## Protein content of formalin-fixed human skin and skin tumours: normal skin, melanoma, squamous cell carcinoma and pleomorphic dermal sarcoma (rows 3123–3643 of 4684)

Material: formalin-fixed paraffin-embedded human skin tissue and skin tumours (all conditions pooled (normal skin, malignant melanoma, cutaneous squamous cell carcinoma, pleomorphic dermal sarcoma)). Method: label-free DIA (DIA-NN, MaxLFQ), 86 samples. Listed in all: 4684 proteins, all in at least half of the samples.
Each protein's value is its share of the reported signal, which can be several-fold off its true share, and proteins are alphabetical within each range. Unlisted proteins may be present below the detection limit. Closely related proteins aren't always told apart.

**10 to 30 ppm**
- AAMDC
- AAMP
- AARS2
- AASDHPPT
- AASS
- ABCB10
- ABCB6
- ABCB8
- ABCC1
- ABHD5
- ABRAXAS2
- ACOX3
- ACSS2
- ACTR1B
- ADGRE5
- ADGRG1
- AGPAT5
- AGPS
- ALDH3A1
- ALG6
- ALG9
- ALOX15B
- ALOX5
- AMFR
- ANK2
- ANKHD1
- ANKRD17
- AOX1
- AP1S1
- APAF1
- APBB1IP
- APOA2
- APOC3
- ARFGAP1
- ARFGAP3
- ARHGEF10L
- ARHGEF12
- ARMC8
- ARMCX1
- ARRB1
- ARRB2
- ASCC1
- ASNS
- ASPSCR1
- ATG16L1
- ATG9A
- ATL1
- AUH
- AUP1
- AVL9
- BIRC6
- BPHL
- BST2
- BTN3A3
- BUD31
- CALB2
- CAMK1D
- CAPN7
- CARD18
- CASP6
- CBL
- CCNK
- CD248
- CDC16
- CDC42BPB
- CDC42EP1
- CDH13
- CDK5
- CDKN2AIP
- CEBPZ
- CERS4
- CERT1
- CFDP1
- CHMP4A
- CIAO2A
- CLASP2
- CLEC11A
- CLIC2
- CLP1
- CLPX
- COG4
- COG5
- COG6
- COG7
- COL2A1
- COLEC12
- COMMD3
- COMMD4
- COMMD7
- COPS8
- COQ5
- COQ8A
- COX7A2L
- CPA4
- CPD
- CPM
- CPNE2
- CROCC
- CSNK1D
- CSTF3
- CTDP1
- CTSA
- CTSK
- CTSV
- CTTNBP2NL
- CUL4A
- CWF19L1
- CXorf38
- CYBC1
- CYGB
- CYP7B1
- DAG1
- DAP
- DAZAP1
- DCUN1D1
- DDRGK1
- DDX20
- DDX24
- DDX41
- DDX60
- DENND10
- DENND4C
- DERL1
- DGKA
- DGLUCY
- DGUOK
- DHX16
- DIS3L2
- DMAC2L
- DMTN
- DNAAF5
- DNAJB6
- DNASE2
- DNTTIP2
- DOCK11
- DOCK8
- DOCK9
- DOK2
- DPP9
- DPY30
- DUOX1
- EARS2
- EFR3A
- EGLN1
- EHHADH
- EIF1AX
- ELAC2
- ELMO2
- ELP2
- EMC8
- ENDOG
- EPB41L1
- EPN1
- ERBIN
- ERLEC1
- ESRP1
- EXOSC10
- EXOSC9
- FADD
- FAM114A2
- FAM83B
- FDFT1
- FES
- FHIP2A
- FHOD1
- FNTB
- FOLR2
- FOXRED1
- FRYL
- FXR2
- FYB1
- GABARAPL2
- GALNT7
- GALT
- GNAI1
- GOLGA5
- GOPC
- GPX7
- GRIPAP1
- GRN
- GRWD1
- GSTT1
- GSTZ1
- GTF2F1
- GTF3C1
- GTF3C4
- HBS1L
- HDAC1
- HDAC6
- HDDC2
- HDGFL2
- HDGFL3
- HDHD3
- HEXIM1
- HIP1
- HLA-DPB1
- HLCS
- HMBS
- HMGCL
- HNRNPLL
- HOMER3
- HRAS
- HSDL1
- HSPA12A
- HSPB6
- IDI1
- IFT27
- IGFALS
- IGSF8
- IL1RN
- INPP1
- INTS1
- INTS10
- INTS3
- IPO8
- IRF2BP2
- IRF9
- ITCH
- ITGAX
- KDM1A
- KEAP1
- KIF1B
- KLC3
- KLC4
- KPNA6
- KRR1
- LARP4B
- LDB1
- LGALSL
- LIPE
- LLGL1
- LMAN2L
- LPA
- LPCAT1
- LRCH3
- LRRC15
- LRRFIP2
- LSM14B
- LSM6
- LSM7
- LY6D
- LY6G6C
- MACROD1
- MAD1L1
- MAEA
- MAP1A
- MAPRE3
- MBD2
- MBOAT2
- MBP
- MEAK7
- METTL14
- MFAP1
- MFSD1
- MGAT2
- MGLL
- MIOS
- MITF
- MLKL
- MMAB
- MMTAG2
- MPC2
- MPHOSPH10
- MPRIP
- MPZ
- MPZL1
- MRPL1
- MRPL11
- MRPL18
- MRPL23
- MRPL24
- MRPL4
- MRPL44
- MRPS15
- MRPS7
- MSMO1
- MT-ND4
- MTHFD1L
- MTM1
- MTMR1
- MTPN
- MTX1
- MVK
- MYCBP2
- MYD88
- MYDGF
- NAA35
- NACC1
- NADK2
- NAT14
- NAXE
- NCBP2
- NCEH1
- NCK2
- NCKAP1L
- NCKIPSD
- NDUFAF4
- NDUFB5
- NDUFV2
- NECTIN2
- NELFA
- NELFB
- NFIB
- NFS1
- NISCH
- NLE1
- NMI
- NOC3L
- NOP16
- NPC1
- NPEPL1
- NPL
- NRF1
- NRP2
- NT5DC2
- NTPCR
- NUDCD3
- NUP188
- NUP210
- NUP43
- NUP50
- NUP58
- ODR4
- OGT
- OPA3
- OPTN
- OSBPL11
- OSBPL2
- OSBPL8
- OTUD6B
- OTULIN
- OXCT1
- PACSIN3
- PAG1
- PAK4
- PAPOLA
- PARD6G
- PARN
- PARP12
- PCNP
- PCTP
- PDCL3
- PDK3
- PFDN6
- PIGO
- PIGT
- PIGU
- PIK3C3
- PIK3R4
- PIN4
- PIR
- PKN1
- PLA2G4A
- PLCG1
- PLEKHA5
- PLOD2
- PLVAP
- PNPO
- POLD1
- POM121C
- PON1
- PON2
- PPAN
- PPFIA1
- PPIE
- PPIG
- PPM1B
- PPP1R12C
- PPP1R2
- PPP1R21
- PPP2R5C
- PPP2R5E
- PPP4R3A
- PPP6R3
- PREX1
- PRP4K
- PRPF38A
- PRPF38B
- PRPH
- PRRC2A
- PRUNE1
- PSMD10
- PTDSS1
- PTDSS2
- PTGR3
- PTP4A2
- PTPN2
- PTPN9
- PTPRF
- PTX3
- PUM3
- PWP2
- QPCTL
- RAB22A
- RAB24
- RAB4B
- RAI14
- RAVER1
- RBBP5
- RBM12B
- RCN2
- RELCH
- RER1
- RNASET2
- RNF170
- RPL26L1
- RPS6KA1
- RPS6KB1
- RPS7
- RRAS2
- RRP1B
- RRP8
- RTN2
- RXRA
- RYR3
- S100A1
- SAFB2
- SAMD9
- SAR1B
- SARS2
- SASH3
- SBF1
- SCAMP1
- SCO2
- SDF4
- SEC62
- SELENOM
- SELENOP
- SLC12A2
- SLC12A9
- SLC27A3
- SLC39A7
- SLC43A3
- SLC67A1
- SLPI
- SMARCE1
- SMC2
- SNTB1
- SORT1
- SPINT1
- SSR3
- STEAP4
- STX16
- STX18
- STX3
- SUMF1
- SUPV3L1
- SYNPO2
- SYVN1
- TARS2
- TATDN1
- TBC1D23
- TBC1D2B
- TBC1D4
- TBK1
- TBRG4
- TCEAL3
- TFIP11
- TGOLN2
- THAP11
- THG1L
- THOC5
- TIA1
- TJP2
- TM9SF1
- TMEM192
- TMEM205
- TMEM63A
- TMEM68
- TMEM70
- TMLHE
- TMX4
- TNFAIP8L2
- TOM1L2
- TOR1A
- TOR4A
- TRA2B
- TRADD
- TRAF6
- TRAPPC9
- TRIM16
- TRIM56
- TRIP11
- TRIP13
- TRMT1
- TRNT1
- TRRAP
- TTC39B
- TUBGCP3
- UACA
- UAP1
- UBE2Q2
- UBR1
- UBR5
- UEVLD
- UFC1
- UFSP2
- UNC13D
- UPF2
- USP4
- UTP14A
- UTP15
- VCPIP1
- VPS28
- VPS41
- VPS52
- VRK1
- VTI1A
- WAS
- WDR33
- WDR46
- WDR70
- WIPF1
- XAB2
- XPO5
- ZC3H4
- ZFAND1
- ZNF326
- ZNF512
- ZNF638
- ZW10